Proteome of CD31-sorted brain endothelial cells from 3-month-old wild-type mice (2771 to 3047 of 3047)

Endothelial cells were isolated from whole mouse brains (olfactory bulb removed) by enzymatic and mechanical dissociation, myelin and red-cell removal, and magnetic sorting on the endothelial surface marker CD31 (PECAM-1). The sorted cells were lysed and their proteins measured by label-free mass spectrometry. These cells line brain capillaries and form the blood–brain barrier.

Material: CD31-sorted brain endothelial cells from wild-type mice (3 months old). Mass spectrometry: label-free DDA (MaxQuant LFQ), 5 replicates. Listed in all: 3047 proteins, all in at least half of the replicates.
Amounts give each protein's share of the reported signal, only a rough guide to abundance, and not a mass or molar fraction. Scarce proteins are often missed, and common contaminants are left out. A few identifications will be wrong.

| gene | protein | amount (ppm) | found in |
| --- | --- | --- | --- |
| Dpysl5 | Dihydropyrimidinase-related protein 5 | 13 | 3/5 |
| Ddx42 | ATP-dependent RNA helicase DDX42 | 13 | 5/5 |
| Mrrf | Ribosome-recycling factor, mitochondrial | 13 | 4/5 |
| Gbf1 | Golgi-specific brefeldin A-resistance guanine nucleotide exchange factor 1 | 13 | 4/5 |
| Pafah1b3 | Platelet-activating factor acetylhydrolase IB subunit alpha1 | 13 | 3/5 |
| Trappc13 | Trafficking protein particle complex subunit 13 | 13 | 3/5 |
| Agap3 | Arf-GAP with GTPase, ANK repeat and PH domain-containing protein 3 | 13 | 5/5 |
| Endog | Endonuclease G, mitochondrial | 13 | 4/5 |
| Abcb10 | ATP-binding cassette sub-family B member 10, mitochondrial | 13 | 4/5 |
| Odr4 | Protein odr-4 homolog | 13 | 5/5 |
| Acad10 | Acyl-CoA dehydrogenase family member 10 | 13 | 4/5 |
| Sars2 | Serine--tRNA ligase, mitochondrial | 13 | 5/5 |
| Plcl1 | Inactive phospholipase C-like protein 1 | 13 | 5/5 |
| Brd4 | Bromodomain-containing protein 4 | 13 | 3/5 |
| Oas1a | 2'-5'-oligoadenylate synthase 1A | 13 | 5/5 |
| Pkp4 | Plakophilin-4 | 13 | 5/5 |
| Rpl22l1 | Ribosomal protein eL22-like 1 | 13 | 4/5 |
| Htatsf1 | 17S U2 SnRNP complex component HTATSF1 | 12 | 5/5 |
| Pid1 | PTB-containing, cubilin and LRP1-interacting protein | 12 | 4/5 |
| Thoc2 | THO complex subunit 2 | 12 | 5/5 |
| Scly | Selenocysteine lyase | 12 | 3/5 |
| Selenoo | Protein adenylyltransferase SelO, mitochondrial | 12 | 5/5 |
| Aprt | Adenine phosphoribosyltransferase | 12 | 3/5 |
| Gpt2 | Alanine aminotransferase 2 | 12 | 5/5 |
| Cnrip1 | CB1 cannabinoid receptor-interacting protein 1 | 12 | 4/5 |
| Gatc | Glutamyl-tRNA(Gln) amidotransferase subunit C, mitochondrial | 12 | 4/5 |
| Ppp2r5e | Serine/threonine-protein phosphatase 2A 56 kDa regulatory subunit epsilon isoform | 12 | 5/5 |
| Gsk3a | Glycogen synthase kinase-3 alpha | 12 | 4/5 |
| Kcne2 | Potassium voltage-gated channel subfamily E member 2 | 12 | 3/5 |
| Gmpr | GMP reductase 1 | 12 | 5/5 |
| Mrpl40 | Large ribosomal subunit protein mL40 | 12 | 4/5 |
| Fgg | Fibrinogen gamma chain | 12 | 4/5 |
| Msra | Mitochondrial peptide methionine sulfoxide reductase | 12 | 3/5 |
| Ina | Alpha-internexin | 12 | 5/5 |
| Acyp2 | Acylphosphatase-2 | 12 | 4/5 |
| Mpp1 | 55 kDa erythrocyte membrane protein | 12 | 3/5 |
| Aldh3b1 | Aldehyde dehydrogenase family 3 member B1 | 12 | 5/5 |
| Gnai1 | Guanine nucleotide-binding protein G(i) subunit alpha-1 | 12 | 4/5 |
| Pdzd11 | PDZ domain-containing protein 11 | 12 | 5/5 |
| Mon2 | Protein MON2 homolog | 12 | 5/5 |
| Irf2bpl | Probable E3 ubiquitin-protein ligase IRF2BPL | 12 | 3/5 |
| Smchd1 | Structural maintenance of chromosomes flexible hinge domain-containing protein 1 | 12 | 5/5 |
| Nudt12 | NAD-capped RNA hydrolase NUDT12 | 12 | 3/5 |
| Mark3 | MAP/microtubule affinity-regulating kinase 3 | 12 | 4/5 |
| Vps52 | Vacuolar protein sorting-associated protein 52 homolog | 12 | 5/5 |
| Nxn | Nucleoredoxin | 12 | 5/5 |
| Macroh2a2 | Core histone macro-H2A.2 | 12 | 5/5 |
| Mrpl43 | Large ribosomal subunit protein mL43 | 12 | 3/5 |
| Prkcd/Prkcq | Protein kinase C delta type | 12 | 5/5 |
| Dnajc7 | DnaJ homolog subfamily C member 7 | 12 | 5/5 |
| Pnpo | Pyridoxine-5'-phosphate oxidase | 12 | 3/5 |
| Washc5 | WASH complex subunit 5 | 12 | 5/5 |
| Sigirr | Single Ig IL-1-related receptor | 12 | 3/5 |
| Mrpl21 | Large ribosomal subunit protein bL21m | 12 | 4/5 |
| Cpsf1 | Cleavage and polyadenylation specificity factor subunit 1 | 12 | 4/5 |
| Card19 | Caspase recruitment domain-containing protein 19 | 12 | 5/5 |
| Ppp2r5d | Serine/threonine-protein phosphatase 2A 56 kDa regulatory subunit | 12 | 4/5 |
| Bnip2 | BCL2/adenovirus E1B 19 kDa protein-interacting protein 2 | 11 | 5/5 |
| Lsp1 | Lymphocyte-specific protein 1 | 11 | 5/5 |
| Arpin | Arpin | 11 | 3/5 |
| Arfgap1 | ADP-ribosylation factor GTPase-activating protein 1 | 11 | 5/5 |
| Rbm47 | RNA-binding protein 47 | 11 | 4/5 |
| Slc9a1 | Sodium/hydrogen exchanger 1 | 11 | 5/5 |
| Baiap2 | BAR/IMD domain-containing adapter protein 2 | 11 | 4/5 |
| Ndufaf3 | NADH dehydrogenase [ubiquinone] 1 alpha subcomplex assembly factor 3 | 11 | 3/5 |
| Pkn1 | Serine/threonine-protein kinase N1 | 11 | 5/5 |
| Nup50 | Nuclear pore complex protein Nup50 | 11 | 4/5 |
| Raver1 | Ribonucleoprotein PTB-binding 1 | 11 | 5/5 |
| Rap2b | Ras-related protein Rap-2b | 11 | 3/5 |
| Mdp1 | Magnesium-dependent phosphatase 1 | 11 | 3/5 |
| Ctps2 | CTP synthase 2 | 11 | 5/5 |
| Sdf4 | 45 kDa calcium-binding protein | 11 | 3/5 |
| Eml3 | Echinoderm microtubule-associated protein-like 3 | 11 | 4/5 |
| Stub1 | E3 ubiquitin-protein ligase CHIP | 11 | 5/5 |
| Csnk2a2 | Casein kinase II subunit alpha' | 11 | 4/5 |
| Mrpl24 | Large ribosomal subunit protein uL24m | 11 | 5/5 |
| Ank2 | Ankyrin-2 | 11 | 5/5 |
| Prps1 | Ribose-phosphate pyrophosphokinase 1 | 11 | 5/5 |
| Mad1l1 | Mitotic spindle assembly checkpoint protein MAD1 | 11 | 5/5 |
| Lactb | Serine beta-lactamase-like protein LACTB, mitochondrial | 11 | 3/5 |
| Yipf3 | Protein YIPF3 | 11 | 5/5 |
| Ncbp1 | Nuclear cap-binding protein subunit 1 | 11 | 3/5 |
| Clic3 | Chloride intracellular channel protein 3 | 11 | 3/5 |
| Echdc1 | Ethylmalonyl-CoA decarboxylase | 11 | 4/5 |
| Nsun2 | RNA cytosine C(5)-methyltransferase NSUN2 | 11 | 5/5 |
| Slc30a7 | Zinc transporter 7 | 11 | 4/5 |
| Lmbrd2 | G-protein coupled receptor-associated protein LMBRD2 | 11 | 5/5 |
| Ralgapb | Ral GTPase-activating protein subunit beta | 11 | 4/5 |
| Mrps28 | Small ribosomal subunit protein bS1m | 11 | 5/5 |
| Sap18 | Histone deacetylase complex subunit SAP18 | 11 | 4/5 |
| Mrpl9 | Large ribosomal subunit protein bL9m | 11 | 5/5 |
| Gyg1 | Glycogenin-1 | 11 | 3/5 |
| Cgn | Cingulin | 11 | 3/5 |
| Lsm14a | Protein LSM14 homolog A | 11 | 3/5 |
| Stard10 | START domain-containing protein 10 | 11 | 5/5 |
| Lpcat1 | Lysophosphatidylcholine acyltransferase 1 | 11 | 5/5 |
| Jam3 | Junctional adhesion molecule C | 11 | 3/5 |
| Fyco1 | FYVE and coiled-coil domain-containing protein 1 | 11 | 4/5 |
| Son | Protein SON | 11 | 5/5 |
| Ssrp1 | FACT complex subunit SSRP1 | 11 | 3/5 |
| Nmi | N-myc-interactor | 11 | 3/5 |
| Itprid2 | Protein ITPRID2 | 11 | 3/5 |
| Osbpl9 | Oxysterol-binding protein-related protein 9 | 11 | 5/5 |
| Miga1 | Mitoguardin 1 | 10 | 4/5 |
| Adprh | ADP-ribosylhydrolase ARH1 | 10 | 3/5 |
| Mindy2 | Ubiquitin carboxyl-terminal hydrolase MINDY-2 | 10 | 4/5 |
| Lrrc8a | Volume-regulated anion channel subunit LRRC8A | 10 | 3/5 |
| Cbs | Cystathionine beta-synthase | 10 | 4/5 |
| Wdr7 | WD repeat-containing protein 7 | 10 | 5/5 |
| Crym | Ketimine reductase mu-crystallin | 10 | 4/5 |
| Tbc1d2 | TBC1 domain family member 2A | 10 | 3/5 |
| Zc3h15 | Zinc finger CCCH domain-containing protein 15 | 10 | 5/5 |
| Yif1b | Protein YIF1B | 10 | 4/5 |
| Calml4 | Calmodulin-like protein 4 | 10 | 3/5 |
| Trip12 | E3 ubiquitin-protein ligase TRIP12 | 10 | 5/5 |
| Fabp7 | Fatty acid-binding protein, brain | 10 | 4/5 |
| Ppic | Peptidyl-prolyl cis-trans isomerase C | 10 | 3/5 |
| Dmd | Dystrophin | 10 | 3/5 |
| Pacs1 | Phosphofurin acidic cluster sorting protein 1 | 10 | 3/5 |
| Bak1 | Bcl-2 homologous antagonist/killer | 10 | 4/5 |
| Atp13a5 | Probable cation-transporting ATPase 13A5 | 10 | 5/5 |
| Clcn7 | H(+)/Cl(-) exchange transporter 7 | 10 | 4/5 |
| Ist1 | IST1 homolog | 10 | 3/5 |
| Slc25a40 | Mitochondrial glutathione transporter SLC25A40 | 9.9 | 5/5 |
| Abracl | Costars family protein ABRACL | 9.9 | 3/5 |
| Nudt3 | Diphosphoinositol polyphosphate phosphohydrolase 1 | 9.9 | 3/5 |
| Crlf3 | Cytokine receptor-like factor 3 | 9.9 | 4/5 |
| Src | Proto-oncogene tyrosine-protein kinase Src | 9.9 | 4/5 |
| Afap1l2 | Actin filament-associated protein 1-like 2 | 9.8 | 5/5 |
| Cad | Multifunctional protein CAD | 9.8 | 5/5 |
| Gimap1 | GTPase IMAP family member 1 | 9.8 | 3/5 |
| Ppm1h | Protein phosphatase 1H | 9.7 | 4/5 |
| Rmdn2 | Regulator of microtubule dynamics protein 2 | 9.7 | 4/5 |
| Lpcat4 | Lysophospholipid acyltransferase LPCAT4 | 9.7 | 4/5 |
| Slc28a3 | Solute carrier family 28 member 3 | 9.6 | 4/5 |
| Nagk | N-acetyl-D-glucosamine kinase | 9.5 | 5/5 |
| Vps35l | VPS35 endosomal protein-sorting factor-like | 9.5 | 4/5 |
| Mrps9 | Small ribosomal subunit protein uS9m | 9.4 | 4/5 |
| Snca | Alpha-synuclein | 9.4 | 5/5 |
| Tpbg | Trophoblast glycoprotein | 9.4 | 4/5 |
| Luc7l3 | Luc7-like protein 3 | 9.3 | 5/5 |
| Tnfaip8 | Tumor necrosis factor alpha-induced protein 8 | 9.3 | 5/5 |
| Vps37c | Vacuolar protein sorting-associated protein 37C | 9.3 | 4/5 |
| Nefl | Neurofilament light polypeptide | 9.2 | 5/5 |
| Timm22 | Mitochondrial import inner membrane translocase subunit Tim22 | 9.2 | 3/5 |
| Serpine2 | Glia-derived nexin | 9.2 | 5/5 |
| Vsnl1 | Visinin-like protein 1 | 9.2 | 3/5 |
| Vta1 | Vacuolar protein sorting-associated protein VTA1 homolog | 9.2 | 3/5 |
| Sco2 | Protein SCO2 homolog, mitochondrial | 9.1 | 3/5 |
| Cdc42ep1 | Cdc42 effector protein 1 | 9.1 | 3/5 |
| Q6PIU9 | Uncharacterized protein FLJ45252 homolog | 9 | 4/5 |
| Paip1 | Polyadenylate-binding protein-interacting protein 1 | 9 | 3/5 |
| Triobp | TRIO and F-actin-binding protein | 8.9 | 3/5 |
| Mrps7 | Small ribosomal subunit protein uS7m | 8.9 | 5/5 |
| Epb42 | Protein 4.2 | 8.8 | 4/5 |
| Papss1 | Bifunctional 3'-phosphoadenosine 5'-phosphosulfate synthase 1 | 8.8 | 5/5 |
| Adgre5 | Adhesion G protein-coupled receptor E5 | 8.8 | 3/5 |
| Ube2g2 | Ubiquitin-conjugating enzyme E2 G2 | 8.6 | 3/5 |
| Rsl1d1 | Ribosomal L1 domain-containing protein 1 | 8.6 | 3/5 |
| Drap1 | Dr1-associated corepressor | 8.6 | 3/5 |
| Pde12 | 2',5'-phosphodiesterase 12 | 8.6 | 5/5 |
| Washc4 | WASH complex subunit 4 | 8.6 | 4/5 |
| Mpv17 | Mitochondrial inner membrane protein Mpv17 | 8.5 | 3/5 |
| Atp6v0a2 | V-type proton ATPase 116 kDa subunit a 2 | 8.5 | 3/5 |
| Fto | Alpha-ketoglutarate-dependent dioxygenase FTO | 8.4 | 4/5 |
| Adi1 | Acireductone dioxygenase | 8.4 | 4/5 |
| Mtx3 | Metaxin | 8.3 | 3/5 |
| Smap2 | Stromal membrane-associated protein 2 | 8.3 | 3/5 |
| Cnot1 | CCR4-NOT transcription complex subunit 1 | 8.3 | 4/5 |
| Nufip2 | FMR1-interacting protein NUFIP2 | 8.2 | 5/5 |
| Ggt7 | Glutathione hydrolase 7 | 8.2 | 5/5 |
| Plek | Pleckstrin | 8.2 | 4/5 |
| Cpsf7 | Cleavage and polyadenylation specificity factor subunit 7 | 8.1 | 3/5 |
| Sema7a | Semaphorin-7A | 8.1 | 3/5 |
| Ipo9 | Importin-9 | 8 | 4/5 |
| Camk2a | Calcium/calmodulin-dependent protein kinase type II subunit alpha | 8 | 4/5 |
| Sptb | Spectrin beta chain, erythrocytic | 7.9 | 3/5 |
| Uba6 | Ubiquitin-like modifier-activating enzyme 6 | 7.9 | 3/5 |
| Sptbn2 | Spectrin beta chain | 7.9 | 4/5 |
| Luzp1 | Leucine zipper protein 1 | 7.9 | 4/5 |
| Tdrkh | Tudor and KH domain-containing protein | 7.8 | 4/5 |
| Ghdc | GH3 domain-containing protein | 7.8 | 3/5 |
| Prrc2a | Protein PRRC2A | 7.8 | 3/5 |
| Mtpap | Poly(A) RNA polymerase, mitochondrial | 7.8 | 3/5 |
| Lpgat1 | Acyl-CoA:lysophosphatidylglycerol acyltransferase 1 | 7.8 | 4/5 |
| Nolc1 | Nucleolar and coiled-body phosphoprotein 1 | 7.7 | 3/5 |
| Pitpnm1 | Membrane-associated phosphatidylinositol transfer protein 1 | 7.7 | 5/5 |
| Shoc2 | Leucine-rich repeat protein SHOC-2 | 7.6 | 5/5 |
| Cadm3 | Cell adhesion molecule 3 | 7.5 | 3/5 |
| Ptgfrn | Prostaglandin F2 receptor negative regulator | 7.5 | 3/5 |
| Man2a2 | Alpha-mannosidase 2x | 7.5 | 5/5 |
| Ece1 | Endothelin-converting enzyme 1 | 7.5 | 3/5 |
| Grm3 | Metabotropic glutamate receptor 3 | 7.5 | 5/5 |
| Commd3 | COMM domain-containing protein 3 | 7.4 | 3/5 |
| Alg14 | UDP-N-acetylglucosamine transferase subunit ALG14 | 7.4 | 3/5 |
| Pla2g7 | Platelet-activating factor acetylhydrolase | 7.4 | 4/5 |
| Arih1 | E3 ubiquitin-protein ligase ARIH1 | 7.4 | 3/5 |
| Mrpl37 | Large ribosomal subunit protein mL37 | 7.4 | 3/5 |
| Gucy1a1 | Guanylate cyclase soluble subunit alpha-1 | 7.4 | 3/5 |
| Ncdn | Neurochondrin | 7.4 | 5/5 |
| Fam210b | Protein FAM210B, mitochondrial | 7.4 | 4/5 |
| Msrb3 | Methionine-R-sulfoxide reductase B3, mitochondrial | 7.4 | 3/5 |
| Dhrs3 | Short-chain dehydrogenase/reductase 3 | 7.3 | 3/5 |
| Ptprc | Receptor-type tyrosine-protein phosphatase C | 7.3 | 5/5 |
| Tmod2 | Tropomodulin-2 | 7.3 | 4/5 |
| Mrpl19 | Large ribosomal subunit protein bL19m | 7.3 | 4/5 |
| Neu1 | Sialidase-1 | 7.2 | 4/5 |
| Mrpl23 | Large ribosomal subunit protein uL23m | 7.2 | 3/5 |
| Prkcb | Protein kinase C beta type | 7.2 | 3/5 |
| Aaas | Aladin | 7.2 | 3/5 |
| Dctn5 | Dynactin subunit 5 | 7.2 | 3/5 |
| Slc25a36 | Solute carrier family 25 member 36 | 7.1 | 3/5 |
| Msi1 | RNA-binding protein Musashi homolog 1 | 7.1 | 3/5 |
| Csnk1a1 | Casein kinase I isoform alpha | 7.1 | 3/5 |
| Mapk9/Mapk10 | Mitogen-activated protein kinase 9 | 7 | 3/5 |
| Tpk1 | Thiamine pyrophosphokinase 1 | 6.9 | 3/5 |
| Cyp2a5/Cyp2a4 | Cytochrome P450 2A5 | 6.9 | 3/5 |
| Tjp3 | Tight junction protein ZO-3 | 6.8 | 4/5 |
| Aplp2 | Amyloid beta precursor like protein 2 | 6.8 | 4/5 |
| Mix23 | Protein MIX23 | 6.8 | 3/5 |
| Igsf8 | Immunoglobulin superfamily member 8 | 6.8 | 3/5 |
| Thoc3 | THO complex subunit 3 | 6.7 | 4/5 |
| Mrpl16 | Large ribosomal subunit protein uL16m | 6.6 | 3/5 |
| Nefm | Neurofilament medium polypeptide | 6.6 | 5/5 |
| Tmem41b | Transmembrane protein 41B | 6.6 | 3/5 |
| Vps33b | Vacuolar protein sorting-associated protein 33B | 6.6 | 5/5 |
| Ugt2a1 | UDP-glucuronosyltransferase 2A1 | 6.5 | 3/5 |
| Snx4 | Sorting nexin-4 | 6.5 | 3/5 |
| 2310061I04Rik | RIKEN cDNA 2310061I04 gene | 6.5 | 4/5 |
| Acnat1/Acnat2 | Acyl-coenzyme A amino acid N-acyltransferase 1 | 6.5 | 3/5 |
| Pitpnc1 | Cytoplasmic phosphatidylinositol transfer protein 1 | 6.4 | 3/5 |
| Shtn1 | Shootin-1 | 6.4 | 3/5 |
| Cttnbp2nl | CTTNBP2 N-terminal-like protein | 6.3 | 3/5 |
| Faah | Fatty-acid amide hydrolase 1 | 6.3 | 4/5 |
| Fam20b | Glycosaminoglycan xylosylkinase | 6.3 | 4/5 |
| Ccdc134 | Coiled-coil domain-containing protein 134 | 6.3 | 3/5 |
| Bcas1 | Breast carcinoma-amplified sequence 1 homolog | 6.3 | 5/5 |
| Appl2 | DCC-interacting protein 13-beta | 6.2 | 3/5 |
| Hpx | Hemopexin | 6.1 | 3/5 |
| Flot1 | Flotillin-1 | 5.9 | 3/5 |
| Commd10 | COMM domain-containing protein 10 | 5.9 | 3/5 |
| Tapt1 | Transmembrane anterior posterior transformation protein 1 | 5.8 | 3/5 |
| Pabpc4 | Polyadenylate-binding protein | 5.7 | 3/5 |
| Pnp2 | Purine nucleoside phosphorylase | 5.7 | 3/5 |
| Map1lc3b | Microtubule-associated protein 1 light chain 3 beta | 5.5 | 3/5 |
| Atl1 | Atlastin-1 | 5.5 | 4/5 |
| Kif21a | Kinesin-like protein KIF21A | 5.3 | 3/5 |
| Gulp1 | PTB domain-containing engulfment adapter protein 1 | 5.3 | 3/5 |
| Mrps17 | Small ribosomal subunit protein uS17m | 5.3 | 3/5 |
| Lipe | Hormone-sensitive lipase | 5.2 | 3/5 |
| Scyl2 | SCY1-like protein 2 | 5.2 | 3/5 |
| Pgap1 | GPI inositol-deacylase | 5.2 | 3/5 |
| Mtm1 | Myotubularin | 5.1 | 3/5 |
| Epb41l1 | Band 4.1-like protein 1 | 4.8 | 3/5 |
| Qsox2 | Sulfhydryl oxidase 2 | 4.6 | 3/5 |
| Akt2 | RAC-beta serine/threonine-protein kinase | 4.6 | 3/5 |
| Idi1 | Isopentenyl-diphosphate Delta-isomerase 1 | 4.6 | 3/5 |
| Wdr82 | WD repeat-containing protein 82 | 4.5 | 3/5 |
| Ppm1e | Protein phosphatase 1E | 4.5 | 3/5 |
| Rela | Transcription factor p65 | 4.4 | 3/5 |
| Rbm26/Rbm27 | RNA-binding protein 26 | 4.4 | 3/5 |
| Ipo4 | Importin-4 | 4.4 | 3/5 |
| Plekhf2 | Pleckstrin homology domain-containing family F member 2 | 4.4 | 3/5 |
| Rpa1 | Replication protein A 70 kDa DNA-binding subunit | 4.3 | 3/5 |
| Upp1 | Uridine phosphorylase 1 | 4.3 | 3/5 |
| Pomgnt2 | Protein O-linked-mannose beta-1,4-N-acetylglucosaminyltransferase 2 | 4.2 | 3/5 |
| Cwf19l1 | CWF19-like protein 1 | 4.1 | 4/5 |
| Cd36 | Platelet glycoprotein 4 | 3.9 | 3/5 |
| Csnk1g2/Csnk1g3/Csnk1g1 | Casein kinase I isoform gamma-2 | 3.9 | 3/5 |
| Crocc2 | Ciliary rootlet coiled-coil protein 2 | 3.9 | 3/5 |
| Kcna2/Kcna1/Kcna3 | Potassium voltage-gated channel subfamily A member 2 | 3.8 | 3/5 |
| Yars2 | Tyrosine--tRNA ligase, mitochondrial | 3.8 | 3/5 |
| Oard1 | ADP-ribose glycohydrolase OARD1 | 3.6 | 3/5 |
| Sh3gl2 | Endophilin-A1 | 3.5 | 3/5 |
| Ca1 | Carbonic anhydrase 1 | 3.5 | 3/5 |
| Wdr6 | tRNA (34-2'-O)-methyltransferase regulator WDR6 | 3.4 | 3/5 |
| Slc16a11 | Monocarboxylate transporter 11 | 2.1 | 3/5 |